== Homo sapiens Fibrous sheath-interacting protein 1 (FSIP1) ==

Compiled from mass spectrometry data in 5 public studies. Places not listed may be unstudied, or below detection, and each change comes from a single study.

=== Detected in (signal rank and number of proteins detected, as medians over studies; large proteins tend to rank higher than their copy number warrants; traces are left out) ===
- PSN1 cells | rank 3700 of 8900 (1 study)
- HUVEC | rank 3400 of 6500 (1 study)

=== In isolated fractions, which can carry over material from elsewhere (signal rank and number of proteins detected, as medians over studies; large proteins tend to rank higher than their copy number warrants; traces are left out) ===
- T47D cells, mitochondria | rank 78 of 2100 (1 study)
- MCF-12F cells, mitochondria | rank 110 of 2100 (1 study)
- MDA-MB-231 cells, mitochondria | rank 170 of 2100 (1 study)

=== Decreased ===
- influenza A virus infection (18 h) vs mock, in human A549 cells: quantified only in mock (n=3)

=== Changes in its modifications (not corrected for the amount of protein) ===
- K121 acetylation (Q8NA03): KANSL2 knockout vs wild type, in human JJN3 multiple myeloma cells: 1.4-fold higher (n=4)